**Arabidopsis thaliana At1g71250 (GDSL esterase/lipase At1g71250)**

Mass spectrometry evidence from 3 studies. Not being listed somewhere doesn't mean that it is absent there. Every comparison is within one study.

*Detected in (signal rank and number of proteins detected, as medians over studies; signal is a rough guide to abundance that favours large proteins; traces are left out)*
  seed [no. 440 of 7800 (1 study)]
  dry seed [no. 1600 of 2800 (1 study)]

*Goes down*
  72 h white light vs 0 h (etiolated) [whole seedlings of Arabidopsis thaliana Col-0 grown 3 days in the dark]: 3.2-fold (n=3)
  96 h white light vs 0 h (etiolated) [whole seedlings of Arabidopsis thaliana Col-0 grown 3 days in the dark]: 2.9-fold (n=3)